Title: Homo sapiens A8JZZ8 (Mitochondrial chaperone BCS1)

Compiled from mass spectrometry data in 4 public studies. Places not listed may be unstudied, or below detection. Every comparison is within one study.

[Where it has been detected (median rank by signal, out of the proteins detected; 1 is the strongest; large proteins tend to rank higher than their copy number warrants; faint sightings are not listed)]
T2 cells: no. 1700 of 4700 (1 study)
T24 cells: no. 2000 of 5700 (1 study)
craniopharyngioma: no. 2400 of 5300 (1 study)
gingival fibroblasts (Homo sapiens with Human alphaherpesvirus 1): no. 3600 of 5200 (1 study)